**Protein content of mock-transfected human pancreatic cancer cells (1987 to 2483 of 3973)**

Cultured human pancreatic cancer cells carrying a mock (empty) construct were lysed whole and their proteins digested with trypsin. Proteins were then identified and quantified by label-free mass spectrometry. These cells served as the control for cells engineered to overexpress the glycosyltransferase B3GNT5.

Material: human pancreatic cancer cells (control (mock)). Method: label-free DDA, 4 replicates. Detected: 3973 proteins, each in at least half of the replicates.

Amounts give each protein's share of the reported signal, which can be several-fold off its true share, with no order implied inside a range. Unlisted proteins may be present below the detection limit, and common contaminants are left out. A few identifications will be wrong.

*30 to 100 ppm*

- AARS2
- AASDHPPT
- ABAT
- ABCB6
- ABCB7
- ABCC1
- ABHD14B
- ACAD10
- ACAD11
- ADRM1
- AFDN
- AGPAT1
- AHDC1
- AK1
- AKAP12
- ALDH16A1
- ALG1
- ANKHD1
- AP1G1
- AP1M1
- AP2A2
- AP3D1
- API5
- APOL2
- APOO
- ARID2
- ARL2
- ARL8B
- ARPC3
- ATAD1
- ATN1
- ATP6V1E1
- ATP6V1G1
- ATXN10
- B3GAT3
- BAP1
- BIRC6
- BLMH
- BMI1
- BRD1
- BRD9
- BUD13
- C5orf24
- CAMK2D
- CAP2
- CBX4
- CCDC124
- CCDC134
- CCDC51
- CCDC6
- CDC16
- CDK12
- CDK9
- CGGBP1
- CHD3
- CHDH
- CHMP1A
- CHMP4A
- CISD1
- CLYBL
- COA3
- COL12A1
- COL3A1
- COLGALT2
- COPS2
- COPS3
- COPS8
- COQ5
- COX5B
- CP
- CREB1
- CROT
- CSNK1A1
- CSPG4
- CTBP1
- CTBP2
- CTDSPL2
- CTPS1
- CTPS2
- CTSZ
- CUL4B
- CWF19L1
- DCPS
- DCTN1
- DDAH2
- DDX31
- DGKE
- DGLUCY
- DHRS2
- DHX33
- DMAP1
- DNAJA2
- DNAJB14
- DNAJC19
- DNASE2
- DNMT3A
- DNPEP
- DNTTIP1
- DYNC1LI2
- EEF1E1
- EHMT2
- EIF3J
- ELMOD2
- EMC3
- ENDOD1
- ENO3
- ENOPH1
- EPB41
- ERC1
- EXOG
- EXOSC3
- EXOSC4
- FABP3
- FAM136A
- FAM169A
- FASTKD1
- FASTKD2
- FGF2
- FOXK2
- FTH1
- FYCO1
- GALK1
- GALNT7
- GDI1
- GEMIN5
- GGT7
- GJA1
- GLRX3
- GPATCH8
- GPS1
- GRAMD1A
- GRPEL2
- GRWD1
- GTF2E2
- GTF2F2
- GUK1
- GYS1
- HAGH
- HGF
- HIBADH
- HS2ST1
- HSPA13
- HTRA2
- IDI1
- INTS5
- IRF2BP2
- ISY1
- ITM2C
- ITPR1
- ITPR3
- IWS1
- KAT7
- KNOP1
- KPNA1
- KRI1
- LAMC1
- LANCL1
- LARP4B
- LIG3
- LSM6
- LSR
- M6PR
- MAD2L1
- MAK16
- MAT2B
- MCM3AP
- MEAF6
- MFAP1
- MFN2
- MICU1
- MRPL10
- MRPL34
- MRPL49
- MRPS11
- MRPS12
- MRPS17
- MTG1
- MYG1
- NAA15
- NAB2
- NANS
- NAPG
- NBAS
- NDUFAB1
- NDUFB7
- NDUFS4
- NDUFS8
- NKRF
- NOL9
- NOP16
- NPTN
- NSD3
- NSMCE3
- NT5DC2
- NUP37
- NUP58
- NVL
- ODR4
- OGDHL
- OLA1
- ORC4
- P3H3
- PALS2
- PATL1
- PCNT
- PDCD4
- PDF
- PECR
- PEX3
- PHC1
- PHF5A
- PIGT
- PIGX
- PKD2
- PNO1
- POLG
- POLR1B
- POLR1C
- POLR1G
- POLRMT
- POMK
- PPHLN1
- PPID
- PPP1R7
- PPP2CB
- PPT1
- PQBP1
- PRMT3
- PRORP
- PRRC2A
- PSMB2
- PSMD8
- PSME3
- PTGES3
- PTGR1
- PTPN11
- RAB13
- RAB24
- RAB5A
- RAB8A
- RAC3
- RBM12
- RBM15B
- RCN2
- RHOT1
- RHOT2
- RLF
- RPLP2
- SAP130
- SARDH
- SCAMP4
- SCRN1
- SEC23IP
- SEPTIN10
- SEPTIN11
- SERPINF1
- SETD1A
- SEZ6L2
- SGSH
- SIGMAR1
- SLC16A3
- SLC25A17
- SLC25A21
- SLC27A2
- SLC2A3
- SLC35B2
- SLC38A2
- SLC4A2
- SLC7A1
- SMARCD2
- SMC6
- SMN1
- SNRPB2
- SNX6
- SPR
- SPTLC2
- SRGAP2
- STIM1
- STK10
- STOM
- STRA6
- STRN
- STX17
- STX6
- SUGT1
- SUN2
- SUZ12
- TAGLN
- TEX264
- TGFB1
- THNSL1
- THY1
- TIMM29
- TK2
- TM9SF4
- TMEM106B
- TMEM126A
- TMEM192
- TMEM209
- TMLHE
- TPM4
- TRMT1L
- TRUB2
- TSG101
- TUBA1B
- TUSC3
- TWF1
- TXNDC17
- UBA3
- UBE2V2
- UBE4A
- UBXN1
- UGDH
- USO1
- VPS29
- WBP2
- WDR55
- XPC
- ZCCHC8
- ZFC3H1
- ZFP91
- ZMYM3
- ZNF280C
- ZNF281
- ZNF318
- ZNF512B
- ZRANB2
- ZW10

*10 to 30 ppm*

- ABCD1
- ABRACL
- ACBD5
- ACP6
- ACSL4
- ADD1
- AGPAT5
- AIMP2
- AKAP8
- APP
- ATP13A3
- ATP6V0A1
- AURKB
- BACC1
- BAG6
- BCKDK
- CAPZA2
- CCDC59
- CCDC71L
- CDC23
- CDV3
- CNOT3
- COA1
- COG8
- COPS4
- COQ6
- COQ8A
- CORO7
- COX20
- CTSA
- CUL2
- CYP20A1
- DAZAP1
- DDRGK1
- DLX1
- DNAH11
- DNAJB1
- DNAJB12
- DNAJC2
- DNM2
- DRG1
- DRG2
- ECPAS
- EED
- EEPD1
- EHMT1
- EMC7
- EP400
- EXD2
- EXOSC6
- FARS2
- FARSA
- FCF1
- FLYWCH2
- FMR1
- GBF1
- GNAQ
- GNPNAT1
- GPX4
- HEXIM1
- HSDL1
- IFIT2
- ING5
- INSR
- ISCU
- JPT2
- KPNA4
- LARP4
- LNPK
- LONP2
- LRRFIP1
- LSM4
- LUC7L
- LUM
- LYRM2
- MED16
- MLF2
- MPHOSPH8
- MRPL32
- MRPL46
- MRPS14
- MRPS30
- MTA1
- MTOR
- MTX2
- MTX3
- MVD
- NCAPH
- NCBP2
- NDUFB6
- NELFA
- NF1
- NFIX
- NFXL1
- NHERF1
- NOL8
- NPLOC4
- NRM
- NSA2
- NTPCR
- NUFIP2
- NUP62
- OCLN
- ORC2
- OSBP
- OSGEPL1
- PANK4
- PARD3
- PCM1
- PDK3
- PFKL
- PFN2
- PGM2
- PLAA
- PLPBP
- POGLUT2
- PPAT
- PPP1R10
- PRPF38B
- PSMD4
- PUS7
- PYCR2
- RAB5B
- RAB8B
- RABEP2
- RANBP3
- RAP2B
- RBM5
- RCOR1
- RCOR2
- REXO4
- RNPEP
- RPS19BP1
- RPUSD3
- SCML2
- SERPINB6
- SETD2
- SLC4A7
- SLMAP
- SNX5
- SNX9
- SRRM1
- STX8
- SUMO1
- SURF6
- TAP2
- TDRKH
- TENM3
- THOP1
- TMED1
- TOX4
- TRMT1
- TTC13
- TTC17
- TTLL12
- UBA6
- UBR4
- UBR5
- UBXN7
- UFD1
- UGGT2
- UGP2
- USE1
- VASP
- VTI1B
- XPNPEP3
- YTHDC1
- ZC3H13
- ZFX